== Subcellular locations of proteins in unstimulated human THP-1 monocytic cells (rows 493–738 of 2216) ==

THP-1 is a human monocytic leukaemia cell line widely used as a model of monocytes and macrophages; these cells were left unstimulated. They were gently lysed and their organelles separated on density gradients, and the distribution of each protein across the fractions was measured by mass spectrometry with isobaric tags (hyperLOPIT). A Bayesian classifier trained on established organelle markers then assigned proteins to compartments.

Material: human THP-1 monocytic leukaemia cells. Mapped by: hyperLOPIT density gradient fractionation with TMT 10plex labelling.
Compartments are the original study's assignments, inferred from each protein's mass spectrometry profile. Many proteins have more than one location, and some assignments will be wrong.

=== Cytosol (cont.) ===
Growth factor receptor-bound protein 2 (GRB2); GRIP1-associated protein 1 (GRIPAP1): UniProt's location: early endosome membrane and recycling endosome membrane; Beta-adrenergic receptor kinase 1 (GRK2); Eukaryotic peptide chain release factor GTP-binding subunit ERF3A (GSPT1); Glutathione synthetase (GSS); Glutathione S-transferase omega-1 (GSTO1); Glutathione S-transferase P (GSTP1); Gametocyte-specific factor 1 (GTSF1); Histidine--tRNA ligase, cytoplasmic (HARS1); HBS1-like protein (HBS1L); Hematopoietic lineage cell-specific protein (HCLS1); Histone deacetylase 1 (HDAC1): UniProt's location: nucleus; Protein HGH1 homolog (HGH1); Hepatocyte growth factor-regulated tyrosine kinase substrate (HGS); Adenosine 5'-monophosphoramidase HINT1 (HINT1); Hexokinase-2 (HK2); Porphobilinogen deaminase (HMBS); Hydroxymethylglutaryl-CoA synthase, cytoplasmic (HMGCS1); Heterogeneous nuclear ribonucleoprotein F (HNRNPF): UniProt's location: nucleus and nucleoplasm; Heterogeneous nuclear ribonucleoprotein H (HNRNPH1): UniProt's location: nucleus and nucleoplasm; Hippocalcin-like protein 1 (HPCAL1): UniProt's location: membrane; Hypoxanthine-guanine phosphoribosyltransferase (HPRT1); Heat shock protein HSP 90-alpha (HSP90AA1); Heat shock protein HSP 90-beta (HSP90AB1); Heat shock 70 kDa protein 1B (HSPA1B); Heat shock 70 kDa protein 4 (HSPA4); Heat shock 70 kDa protein 4L (HSPA4L); Heat shock cognate 71 kDa protein (HSPA8); Heat shock protein beta-1 (HSPB1); Heat shock protein 105 kDa (HSPH1).
17S U2 SnRNP complex component HTATSF1 (HTATSF1): UniProt's location: nucleus and chromosome; Isoleucine--tRNA ligase, cytoplasmic (IARS1); Insulin-degrading enzyme (IDE); Isocitrate dehydrogenase [NADP] cytoplasmic (IDH1); Isopentenyl-diphosphate Delta-isomerase 1 (IDI1): UniProt's location: peroxisome; Interferon-induced 35 kDa protein (IFI35); Interferon-induced protein with tetratricopeptide repeats 3 (IFIT3); Inhibitor of nuclear factor kappa-B kinase subunit beta (IKBKB); NF-kappa-B essential modulator (IKBKG); Inositol monophosphatase 1 (IMPA1); Inosine-5'-monophosphate dehydrogenase 1 (IMPDH1); Inosine-5'-monophosphate dehydrogenase 2 (IMPDH2); Inverted formin-2 (INF2); Importin-4 (IPO4); Importin-5 (IPO5); Importin-7 (IPO7); Ras GTPase-activating-like protein IQGAP1 (IQGAP1); IST1 homolog (IST1); Lysine--tRNA ligase (KARS1); Lysine-specific demethylase 4A (KDM4A): UniProt's location: nucleus; Far upstream element-binding protein 2 (KHSRP); Importin subunit alpha-1 (KPNA2); Importin subunit beta-1 (KPNB1); Leucine--tRNA ligase, cytoplasmic (LARS1); Plastin-2 (LCP1); L-lactate dehydrogenase A chain (LDHA); L-lactate dehydrogenase B chain (LDHB); Galectin-1 (LGALS1); U6 snRNA-associated Sm-like protein LSm7 (LSM7): UniProt's location: nucleus; Acyl-protein thioesterase 2 (LYPLA2).
Melanoma-associated antigen D2 (MAGED2); Dual specificity mitogen-activated protein kinase kinase 2 (MAP2K2); Mitogen-activated protein kinase 1 (MAPK1); Mitogen-activated protein kinase 3 (MAPK3); MAP kinase-activated protein kinase 2 (MAPKAPK2); Microtubule-associated protein RP/EB family member 1 (MAPRE1); Methionine--tRNA ligase, cytoplasmic (MARS1); S-adenosylmethionine synthase isoform type-2 (MAT2A); DNA replication licensing factor MCM2 (MCM2): UniProt's location: nucleus and chromosome; DNA replication licensing factor MCM4 (MCM4): UniProt's location: nucleus and chromosome; DNA replication licensing factor MCM6 (MCM6): UniProt's location: nucleus and chromosome; DNA replication licensing factor MCM7 (MCM7): UniProt's location: nucleus and chromosome; Malate dehydrogenase, cytoplasmic (MDH1); [F-actin]-monooxygenase MICAL1 (MICAL1); MMS19 nucleotide excision repair protein homolog (MMS19); Helicase MOV-10 (MOV10); Protein misato homolog 1 (MSTO1); Diphosphomevalonate decarboxylase (MVD); Mevalonate kinase (MVK); Interferon-induced GTP-binding protein Mx1 (MX1); c-Myc-binding protein (MYCBP); Myeloid differentiation primary response protein MyD88 (MYD88); N-alpha-acetyltransferase 10 (NAA10); N-alpha-acetyltransferase 50 (NAA50); Nicotinamide phosphoribosyltransferase (NAMPT); N-acetylneuraminate-9-phosphate synthase (NANS); Nucleosome assembly protein 1-like 1 (NAP1L1); Nucleosome assembly protein 1-like 4 (NAP1L4); Alpha-soluble NSF attachment protein (NAPA): UniProt's location: cell membrane; Nicotinate phosphoribosyltransferase (NAPRT).
Asparagine--tRNA ligase, cytoplasmic (NARS1); Nuclear autoantigenic sperm protein (NASP); Neutrophil cytosol factor 4 (NCF4); NCK-interacting protein with SH3 domain (NCKIPSD): UniProt's location: nucleus; Nucleolin (NCL); Protein NDRG1 (NDRG1); Serine/threonine-protein kinase Nek9 (NEK9); Protein Niban 1 (NIBAN1); Protein Niban 2 (NIBAN2); NIF3-like protein 1 (NIF3L1); Omega-amidase NIT2 (NIT2); Nucleoside diphosphate kinase B (NME2); Puromycin-sensitive aminopeptidase (NPEPPS); Nardilysin (NRDC): UniProt's location: mitochondrion and cell projection; RNA cytosine C(5)-methyltransferase NSUN2 (NSUN2); Nuclear ubiquitous casein and cyclin-dependent kinase substrate 1 (NUCKS1): UniProt's location: nucleus and chromosome; Nuclear migration protein nudC (NUDC); Oxidized purine nucleoside triphosphate hydrolase (NUDT1); ADP-sugar pyrophosphatase (NUDT5): UniProt's location: nucleus; Nuclear pore complex protein Nup160 (NUP160): UniProt's location: nucleus and nuclear pore complex; Nuclear pore complex protein Nup85 (NUP85); Opioid growth factor receptor (OGFR); Obg-like ATPase 1 (OLA1); 5-oxoprolinase (OPLAH); Ubiquitin thioesterase OTUB1 (OTUB1); Serine/threonine-protein kinase OSR1 (OXSR1); Platelet-activating factor acetylhydrolase IB subunit alpha1 (PAFAH1B3); Bifunctional phosphoribosylaminoimidazole carboxylase/phosphoribosylaminoimidazole succinocarboxamide synthetase (PAICS); Serine/threonine-protein kinase PAK 2 (PAK2); Parkinson disease protein 7 (PARK7).
Protein mono-ADP-ribosyltransferase PARP10 (PARP10); Poly(rC)-binding protein 1 (PCBP1); Proliferating cell nuclear antigen (PCNA): UniProt's location: nucleus; Choline-phosphate cytidylyltransferase A (PCYT1A); Ethanolamine-phosphate cytidylyltransferase (PCYT2); Programmed cell death protein 5 (PDCD5); Programmed cell death 6-interacting protein (PDCD6IP); Pyridoxal kinase (PDXK); Phosphatidylethanolamine-binding protein 1 (PEBP1); Prefoldin subunit 1 (PFDN1); Prefoldin subunit 2 (PFDN2); Prefoldin subunit 4 (PFDN4); ATP-dependent 6-phosphofructokinase, liver type (PFKL); Profilin-1 (PFN1); Phosphoglycerate mutase 1 (PGAM1); 6-phosphogluconate dehydrogenase, decarboxylating (PGD); 6-phosphogluconolactonase (PGLS); D-3-phosphoglycerate dehydrogenase (PHGDH); 14 kDa phosphohistidine phosphatase (PHPT1); Phosphoinositide 3-kinase adapter protein 1 (PIK3AP1); Phosphoinositide 3-kinase regulatory subunit 4 (PIK3R4); Pyruvate kinase PKM (PKM); Serine/threonine-protein kinase N1 (PKN1); Phospholipase A-2-activating protein (PLAA); 1-phosphatidylinositol 4,5-bisphosphate phosphodiesterase gamma-2 (PLCG2): UniProt's location: membrane raft; Pleckstrin homology domain-containing family O member 2 (PLEKHO2); Perilipin-2 (PLIN2): UniProt's location: membrane and lipid droplet; Perilipin-3 (PLIN3); Pyridoxal phosphate homeostasis protein (PLPBP); Purine nucleoside phosphorylase (PNP).
DNA-directed RNA polymerase II subunit RPB2 (POLR2B): UniProt's location: nucleus; Inorganic pyrophosphatase (PPA1); Phosphopantothenate--cysteine ligase (PPCS); Peptidyl-prolyl cis-trans isomerase A (PPIA); Peptidyl-prolyl cis-trans isomerase D (PPID); Peptidyl-prolyl cis-trans isomerase H (PPIH); Protein phosphatase 1F (PPM1F); Protein phosphatase 1G (PPM1G); Protein phosphatase methylesterase 1 (PPME1); Serine/threonine-protein phosphatase PP1-alpha catalytic subunit (PPP1CA); Protein phosphatase 1 regulatory subunit 7 (PPP1R7): UniProt's location: nucleus; Serine/threonine-protein phosphatase 2A 65 kDa regulatory subunit A alpha isoform (PPP2R1A); Serine/threonine-protein phosphatase 2A 55 kDa regulatory subunit B alpha isoform (PPP2R2A); Serine/threonine-protein phosphatase 5 (PPP5C); Serine/threonine-protein phosphatase 6 catalytic subunit (PPP6C); Serine/threonine-protein phosphatase 6 regulatory subunit 1 (PPP6R1); Peroxiredoxin-2 (PRDX2); Peroxiredoxin-6 (PRDX6); Prolyl endopeptidase (PREP); Phosphatidylinositol 3,4,5-trisphosphate-dependent Rac exchanger 1 protein (PREX1); 5'-AMP-activated protein kinase catalytic subunit alpha-1 (PRKAA1); cAMP-dependent protein kinase type I-alpha regulatory subunit (PRKAR1A): UniProt's location: cell membrane; Protein kinase C alpha type (PRKCA); Protein kinase C beta type (PRKCB); Protein arginine N-methyltransferase 5 (PRMT5); Ribose-phosphate pyrophosphokinase 1 (PRPS1); Phosphoserine aminotransferase (PSAT1); Proteasome subunit alpha type-1 (PSMA1); Proteasome subunit alpha type-2 (PSMA2); Proteasome subunit alpha type-3 (PSMA3).
Proteasome subunit alpha type-4 (PSMA4); Proteasome subunit alpha type-5 (PSMA5); Proteasome subunit alpha type-7 (PSMA7); Proteasome subunit beta type-1 (PSMB1); Proteasome subunit beta type-10 (PSMB10); Proteasome subunit beta type-4 (PSMB4); Proteasome subunit beta type-7 (PSMB7); Proteasome subunit beta type-8 (PSMB8); Proteasome subunit beta type-9 (PSMB9); 26S proteasome regulatory subunit 4 (PSMC1); 26S proteasome regulatory subunit 7 (PSMC2); 26S proteasome regulatory subunit 6A (PSMC3); 26S proteasome regulatory subunit 6B (PSMC4); 26S proteasome regulatory subunit 8 (PSMC5); 26S proteasome regulatory subunit 10B (PSMC6); 26S proteasome non-ATPase regulatory subunit 1 (PSMD1); 26S proteasome non-ATPase regulatory subunit 10 (PSMD10); 26S proteasome non-ATPase regulatory subunit 11 (PSMD11); 26S proteasome non-ATPase regulatory subunit 12 (PSMD12); 26S proteasome non-ATPase regulatory subunit 13 (PSMD13); 26S proteasome non-ATPase regulatory subunit 14 (PSMD14); 26S proteasome non-ATPase regulatory subunit 2 (PSMD2); 26S proteasome non-ATPase regulatory subunit 3 (PSMD3); 26S proteasome non-ATPase regulatory subunit 4 (PSMD4); 26S proteasome non-ATPase regulatory subunit 6 (PSMD6); 26S proteasome non-ATPase regulatory subunit 7 (PSMD7); 26S proteasome non-ATPase regulatory subunit 8 (PSMD8); Proteasome activator complex subunit 1 (PSME1); Proteasome activator complex subunit 2 (PSME2); Prostaglandin E synthase 3 (PTGES3).
Prostaglandin reductase 1 (PTGR1); Protein-tyrosine kinase 2-beta (PTK2B); Prothymosin alpha (PTMA): UniProt's location: nucleus; Tyrosine-protein phosphatase non-receptor type 11 (PTPN11); Tyrosine-protein phosphatase non-receptor type 12 (PTPN12); Tyrosine-protein phosphatase non-receptor type 7 (PTPN7); Putative peptidyl-tRNA hydrolase PTRHD1 (PTRHD1); Transcriptional activator protein Pur-alpha (PURA): UniProt's location: nucleus; Transcriptional regulator protein Pur-beta (PURB): UniProt's location: nucleus; Glycogen phosphorylase, liver form (PYGL); Glutamine--tRNA ligase (QARS1); Nicotinate-nucleotide pyrophosphorylase [carboxylating] (QPRT); Rab3 GTPase-activating protein catalytic subunit (RAB3GAP1); Rab3 GTPase-activating protein non-catalytic subunit (RAB3GAP2); Geranylgeranyl transferase type-2 subunit alpha (RABGGTA); GTP-binding nuclear protein Ran (RAN); Ran-specific GTPase-activating protein (RANBP1); Rap1 GTPase-GDP dissociation stimulator 1 (RAP1GDS1); Arginine--tRNA ligase, cytoplasmic (RARS1); RanBP-type and C3HC4-type zinc finger-containing protein 1 (RBCK1); CapZ-interacting protein (RCSD1); Transcription factor p65 (RELA); GTP-binding protein Rheb (RHEB); E3 ubiquitin-protein ligase RNF114 (RNF114); Ribonuclease inhibitor (RNH1); Aminopeptidase B (RNPEP): UniProt's location: secreted; Ribose-5-phosphate isomerase (RPIA); Ribosomal protein S6 kinase alpha-3 (RPS6KA3); Ribonucleoside-diphosphate reductase large subunit (RRM1); RNA 3'-terminal phosphate cyclase (RTCA): UniProt's location: nucleus and nucleoplasm.
RUN and FYVE domain-containing protein 1 (RUFY1): UniProt's location: early endosome membrane; RuvB-like 1 (RUVBL1); RuvB-like 2 (RUVBL2); Protein S100-A11 (S100A11); Protein S100-A4 (S100A4); Protein S100-A9 (S100A9).